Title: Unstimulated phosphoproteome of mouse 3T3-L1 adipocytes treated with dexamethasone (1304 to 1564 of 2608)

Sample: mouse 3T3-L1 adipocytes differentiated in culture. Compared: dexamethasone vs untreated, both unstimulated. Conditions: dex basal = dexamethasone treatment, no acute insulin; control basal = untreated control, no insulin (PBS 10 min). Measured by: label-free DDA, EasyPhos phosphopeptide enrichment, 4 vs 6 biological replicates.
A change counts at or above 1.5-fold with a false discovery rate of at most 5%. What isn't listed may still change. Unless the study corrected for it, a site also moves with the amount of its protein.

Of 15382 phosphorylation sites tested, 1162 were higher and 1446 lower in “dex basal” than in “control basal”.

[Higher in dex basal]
• Cbx3 S99 [P23198]	2.1-fold
• Nherf1 S275 [P70441]	2.1-fold
• Acin1 S1326 [Q9JIX8]	2.1-fold
• Zc3h6 Y450 [Q8BYK8]	2.1-fold
• Zfand5 S48 [O88878]	2.1-fold
• Senp7 S12 [Q8BUH8]	2.1-fold
• Snrk T521 [Q8VDU5]	2.1-fold
• Lmnb1 S392 and/or S394 [P14733]	2.1-fold
• Safb S623 [D3YXK2]	2.1-fold
• Trim24 S655 [Q64127]	2.1-fold
• Golga4 S41 [Q91VW5]	2.1-fold
• Nup98 S673 [Q6PFD9]	2.1-fold
• Numb S636 [Q9QZS3]	2.1-fold
• Ncor1 S1552 [Q60974]	2.1-fold
• Safb S24 [D3YXK2]	2.1-fold
• Btf3l4 S153 [Q9CQH7]	2.1-fold
• Mia2 S1188 [Q91ZV0]	2.1-fold
• Pom121 S355 [Q8K3Z9]	2.1-fold
• Cobll1 S300 [Q3UMF0]	2.1-fold
• Zfp213 S153 [E9QAW0]	2.1-fold
• Mrtfa Y817 [Q8K4J6]	2.1-fold
• Gtf2f1 S385 [Q3THK3]	2.1-fold
• Gtf2f1 T389 [Q3THK3]	2.1-fold
• Irs2 S587 [P81122]	2.1-fold
• Layn S286 [Q8C351]	2.1-fold
• Sgta T82 [Q8BJU0]	2.1-fold
• Uqcrc1 S212 [Q9CZ13]	2.1-fold
• MGI:2140680 S180 [Q80WR5]	2.1-fold
• Brd4 S1054 [Q9ESU6]	2.1-fold
• Nrip1 S808 [Q8CBD1]	2.1-fold
• Srrm2 S503 and/or S505 and/or S507 [Q8BTI8]	2.1-fold
• Polr1f S306 [Q78WZ7]	2.1-fold
• Leo1 S171 [Q5XJE5]	2.1-fold
• Sec16a S1242 [E9QAT4]	2.1-fold
• Htatsf1 S613 [Q8BGC0]	2.1-fold
• Mef2a T413 [Q60929]	2.1-fold
• Btf3 S199 [Q64152]	2-fold
• Sf3b2 T763 [Q3UJB0]	2-fold
• Mrps28 S72 [Q9CY16]	2-fold
• Lpin1 S483 [Q91ZP3]	2-fold
• Son S2027 and/or S2029 and/or S2031 [Q9QX47]	2-fold
• Itgb1bp1 S50 [O35671]	2-fold
• Mdc1 T1056 [Q5PSV9]	2-fold
• Lemd2 S145 [Q6DVA0]	2-fold
• Hirip3 S231 [Q8BLH7]	2-fold
• Srrm1 S550 [Q52KI8]	2-fold
• Thrap3 S572 [Q569Z6]	2-fold
• Cav2 S153 [Q9WVC3]	2-fold
• Zc3h6 S199 [Q8BYK8]	2-fold
• Mettl26 S149 [Q9DCS2]	2-fold
• Elk1 S325 and/or S327 [P41969]	2-fold
• Amotl1 S840 [Q9D4H4]	2-fold
• Camkk2 S495 [Q8C078]	2-fold
• Gtf2f1 T437 [Q3THK3]	2-fold
• Amotl2 S752 [Q8K371]	2-fold
• Tmem11 S16 [Q8BK08]	2-fold
• Entr1 S241 and/or S245 [A2AIW0]	2-fold
• Lrrc47 S430 [Q505F5]	2-fold
• Apbb2 S216 [Q9DBR4]	2-fold
• Dpf2 S142 [Q61103]	2-fold
• Kctd20 S374 [Q8CDD8]	2-fold
• Kidins220 S1549 [E9Q9B7]	2-fold
• Slc7a6os S156 [Q7TPE5]	2-fold
• Mrpl12 S46 [Q9DB15]	2-fold
• Tmcc1 S378 [Q69ZZ6]	2-fold
• Amotl1 S918 [Q9D4H4]	2-fold
• Srrm2 S1649 [Q8BTI8]	2-fold
• H2bc7/H2bc1/H2bc3/… S76 [P10853]	2-fold
• Map2 S1602 [P20357]	2-fold
• Ice1 S914 [E9Q286]	2-fold
• Chchd6 S13 [Q91VN4]	2-fold
• Zc3h18 S528 [Q0P678]	2-fold
• Lmna S107 [P48678]	2-fold
• Nol7 S122 [Q9D7Z3]	2-fold
• Atf2 T53 [P16951]	2-fold
• Acin1 T1329 [Q9JIX8]	2-fold
• Atf2 T51 [P16951]	2-fold
• Larp1 T759 [Q6ZQ58]	2-fold
• Tsc22d4 S165 [Q9EQN3]	2-fold
• Kgd4 S60 [Q9CQX8]	2-fold
• Aak1 T604 [Q3UHJ0]	2-fold
• Ppp1r12a S507 [Q9DBR7]	2-fold
• Mia2 S1190 [Q91ZV0]	2-fold
• Txlng S79 [Q8BHN1]	2-fold
• Golgb1 S2989 [E9PVZ8]	2-fold
• Pafah1b2 T220 [Q61206]	2-fold
• Strip1 S341 [Q8C079]	2-fold
• Prrc2b S415 [Q7TPM1]	2-fold
• Senp7 S13 [Q8BUH8]	2-fold
• Rhbdf2 S60 [Q80WQ6]	2-fold
• Mtres1 S124 [Q9CQF4]	2-fold
• Naa10 S205 [Q9QY36]	2-fold
• Vapa S166 [Q9WV55]	2-fold
• Slc7a6os T155 [Q7TPE5]	2-fold
• Son S1977 [Q9QX47]	2-fold
• Bnip3 S85 [O55003]	2-fold
• Dnaja2 Y391 [Q9QYJ0]	1.9-fold
• Srrm1 S810 and/or S822 [Q52KI8]	1.9-fold
• Zkscan3 T136 [Q91VW9]	1.9-fold
• Arid3a S77 [Q62431]	1.9-fold
• Irs2 S556 [P81122]	1.9-fold
• Cdk18 S109 [Q04899]	1.9-fold
• Gsn T740 [P13020]	1.9-fold
• Zc3h6 S1150 [Q8BYK8]	1.9-fold
• Hspe1 S57 [Q64433]	1.9-fold
• Bnip3 T86 [O55003]	1.9-fold
• Mef2a S253 [Q60929]	1.9-fold
• Tacc2 S933 [Q9JJG0]	1.9-fold
• Apbb2 S336 [Q9DBR4]	1.9-fold
• Zc3h13 S369 [E9Q784]	1.9-fold
• Tacc2 S714 [Q9JJG0]	1.9-fold
• Nufip2 S649 [Q5F2E7]	1.9-fold
• Iws1 T672 [Q8C1D8]	1.9-fold
• Cavin1 S302 [O54724]	1.9-fold
• Son S2047 and/or S2049 [Q9QX47]	1.9-fold
• Cgnl1 Y266 [Q6AW69]	1.9-fold
• Borcs6 T201 [Q9D6W8]	1.9-fold
• Phc3 S659 [Q8CHP6]	1.9-fold
• Per1 S978 and/or S979 [O35973]	1.9-fold
• Tpr S2111 [F6ZDS4]	1.9-fold
• Lmna S570 [P48678]	1.9-fold
• Erbin S869 [Q80TH2]	1.9-fold
• Nolc1 T594 [E9Q5C9]	1.9-fold
• Prr5 S372 [Q812A5]	1.9-fold
• Gprin3 S577 [Q8BWS5]	1.9-fold
• Lrrfip1 S83 [Q3UZ39]	1.9-fold
• Srsf7 S221 and/or S223 [Q8BL97]	1.9-fold
• Lpin3 S94 [Q99PI4]	1.9-fold
• Hnrnpa1 S95 [P49312]	1.9-fold
• Rad52 S229 [P43352]	1.9-fold
• Eif4b S445 [Q8BGD9]	1.9-fold

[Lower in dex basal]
• Zc3hav1 S269 [Q3UPF5]	2.4-fold
• Srpk1 S309 [O70551]	2.4-fold
• Thrap3 S211 [Q569Z6]	2.4-fold
• Pde4d S693 [Q01063]	2.4-fold
• Sh3d19 S274 [Q91X43]	2.4-fold
• Plin1 S442 [Q8CGN5]	2.4-fold
• Srpk2 T332 [O54781]	2.4-fold
• Srpk2 T331 [O54781]	2.4-fold
• Kif5b S412 [Q61768]	2.4-fold
• Acap2 S384 [Q6ZQK5]	2.4-fold
• Cep170 Y1227 [Q6A065]	2.4-fold
• Smn1 S5 [P97801]	2.4-fold
• Spg21 S304 [Q9CQC8]	2.4-fold
• Stat1 S727 [P42225]	2.4-fold
• Dgat1 S40 [Q9Z2A7]	2.4-fold
• Stk39 S383 [Q9Z1W9]	2.4-fold
• Cct5 S485 [P80316]	2.4-fold
• Grem1 T84 [O70326]	2.4-fold
• Epb41l1 S782 [Q9Z2H5]	2.4-fold
• Ablim1 S670 [Q8K4G5]	2.4-fold
• Dync1li1 S405 [Q8R1Q8]	2.3-fold
• Zdhhc8 S523 [Q5Y5T5]	2.3-fold
• Sptbn1 S2315 [Q62261]	2.3-fold
• Gstz1 S181 [Q9WVL0]	2.3-fold
• Gys1 S672 [Q9Z1E4]	2.3-fold
• Tns3 S1149 [Q5SSZ5]	2.3-fold
• Mtss2 S575 [Q6P9S0]	2.3-fold
• Phldb2 S359 [Q8K1N2]	2.3-fold
• Marcks S163 [P26645]	2.3-fold
• Palld S901 [Q9ET54]	2.3-fold
• Anxa6 S494 [P14824]	2.3-fold
• Myo9a S1736 [Q8C170]	2.3-fold
• Ltbp2 S491 [O08999]	2.3-fold
• Epb41l1 S639 [Q9Z2H5]	2.3-fold
• Neurl4 S904 and/or S909 [Q5NCX5]	2.3-fold
• Ppip5k1 S1147 [A2ARP1]	2.3-fold
• Bltp3b T1114 [A2RSJ4]	2.3-fold
• Sipa1l2 S380 [Q80TE4]	2.3-fold
• Adcy6 S573 [Q01341]	2.3-fold
• Wdr91 S257 [Q7TMQ7]	2.3-fold
• Ap3d1 S760 [O54774]	2.3-fold
• Bcr S461 [Q6PAJ1]	2.3-fold
• Ripor1 S874 [Q68FE6]	2.3-fold
• Kif7 S662 [B7ZNG0]	2.3-fold
• Fermt2 S351 [Q8CIB5]	2.3-fold
• Hivep2 S792 [Q3UHF7]	2.3-fold
• Rb1cc1 S237 and/or S243 [Q9ESK9]	2.3-fold
• Svil S50 [Q8K4L3]	2.3-fold
• Selenbp1/Selenbp2 S111 [P17563]	2.3-fold
• Eepd1 S110 [Q3TGW2]	2.3-fold
• Sipa1l1 S255 [Q8C0T5]	2.3-fold
• Pml S17 [Q60953]	2.3-fold
• Fasn S1577 [P19096]	2.3-fold
• Dhx34 S749 and/or S750 [Q9DBV3]	2.3-fold
• Trarg1 S70 [Q8C838]	2.3-fold
• Pcyt1a S331 [P49586]	2.3-fold
• Mycbp2 S189 [Q7TPH6]	2.3-fold
• Lpp S146 [Q8BFW7]	2.3-fold
• Dtx3l S9 [Q3UIR3]	2.3-fold
• Epb41l2 S38 [O70318]	2.3-fold
• Map3k1 S142 [P53349]	2.3-fold
• Golim4 S272 [Q8BXA1]	2.3-fold
• Flna S2327 [Q8BTM8]	2.3-fold
• Arhgef40 S959 [Q3UPH7]	2.3-fold
• Dock7 S900 [Q8R1A4]	2.3-fold
• Map1a S1159 [Q9QYR6]	2.3-fold
• Atp13a1 S22 [Q9EPE9]	2.3-fold
• Tanc1 S1665 [Q0VGY8]	2.3-fold
• Llgl1 S982 [Q80Y17]	2.3-fold
• Llgl1 S986 [Q80Y17]	2.3-fold
• H1-2 S104 [P15864]	2.3-fold
• Rasl12 S16 [Q08AT1]	2.3-fold
• Trps1 S1081 [Q925H1]	2.3-fold
• Tecr S58 [Q9CY27]	2.3-fold
• Als2 S460 [Q920R0]	2.3-fold
• Vcam1 S166 [P29533]	2.3-fold
• Rap1a/Rap1b S39 [P62835]	2.3-fold
• Ptk2b S375 [Q9QVP9]	2.3-fold
• Nfatc4 Y317 [Q8K120]	2.3-fold
• Ptpn12 S670 [P35831]	2.3-fold
• Sntb2 S373 [Q61235]	2.3-fold
• Septin9 T143 [Q80UG5]	2.2-fold
• Ccdc88a S1677 [Q5SNZ0]	2.2-fold
• Nisch S548 [Q80TM9]	2.2-fold
• Arhgap29 S937 [Q8CGF1]	2.2-fold
• Osbpl5 S749 [Q9ER64]	2.2-fold
• Als2 S486 [Q920R0]	2.2-fold
• Bhlhe40 S383 [O35185]	2.2-fold
• Psen2 S52 [Q61144]	2.2-fold
• Raf1 S621 [Q99N57]	2.2-fold
• Depdc5 S579 [P61460]	2.2-fold
• Adnp S708 [Q9Z103]	2.2-fold
• Pcyt1a S323 [P49586]	2.2-fold
• Araf S255 [P04627]	2.2-fold
• Gys1 S657 [Q9Z1E4]	2.2-fold
• Sipa1l3 S94 [G3X9J0]	2.2-fold
• Phldb1 S387 [Q6PDH0]	2.2-fold
• Epb41l1 S650 [Q9Z2H5]	2.2-fold
• Epb41l1 T685 [Q9Z2H5]	2.2-fold
• Irs1 S887 [P35569]	2.2-fold
• Flna S2180 [Q8BTM8]	2.2-fold
• Pcyt1a S319 [P49586]	2.2-fold
• Map4k4 S646 [P97820]	2.2-fold
• Tmem245 S12 [B1AZA5]	2.2-fold
• Tmem245 S16 [B1AZA5]	2.2-fold
• Nav3 S1192 [Q80TN7]	2.2-fold
• Cubn T2533 [Q9JLB4]	2.2-fold
• Gramd4 S79 [Q8CB44]	2.2-fold
• Arhgef40 S1495 [Q3UPH7]	2.2-fold
• Acta2/Actg2/Actc1 S241 [P62737]	2.2-fold
• Sorbs2 S339 [Q3UTJ2]	2.2-fold
• Ep400 S1650 [Q8CHI8]	2.2-fold
• Gkap1 S23 [Q9JMB0]	2.2-fold
• Itgav S1042 [P43406]	2.2-fold
• Isyna1 S524 [Q9JHU9]	2.2-fold
• Ksr1 S320 [Q61097]	2.2-fold
• Pcyt1a S329 [P49586]	2.2-fold
• Nfatc4 S289 [Q8K120]	2.2-fold
• Chd4 S1524 [Q6PDQ2]	2.2-fold
• Irs1 S336 [P35569]	2.2-fold
• Rps6ka5 S862 [Q8C050]	2.2-fold
• Deptor S244 [Q570Y9]	2.2-fold
• Dab2ip S995 [Q3UHC7]	2.2-fold
• Dnmt3a S102 [O88508]	2.2-fold
• Cdc42bpb S1007 [Q7TT50]	2.2-fold
• Sec62 T158 [Q8BU14]	2.2-fold
• Synpo S202 [Q8CC35]	2.2-fold
• Dip2b T70 [Q3UH60]	2.2-fold
• Tmem115 S320 [Q9WUH1]	2.2-fold
• Ahnak T3094 [E9Q616]	2.2-fold